N-Oleoylglycine

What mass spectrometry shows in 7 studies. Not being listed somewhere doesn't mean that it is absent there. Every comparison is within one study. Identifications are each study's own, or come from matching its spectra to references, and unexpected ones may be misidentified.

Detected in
eggs (Aedes albopictus) — 1 study
pancreas (Homo sapiens) — 1 study
sputum (Homo sapiens) — 1 study
blood plasma (Mus musculus) — 1 study
placenta (Mus musculus) — 1 study
cecal contents (Mus musculus with Eggerthella lenta) — 1 study
small intestine contents (Mus musculus) — 1 study
small intestine contents (Mus musculus with Eggerthella lenta) — 1 study
feces (microbial community with Homo sapiens) — 1 study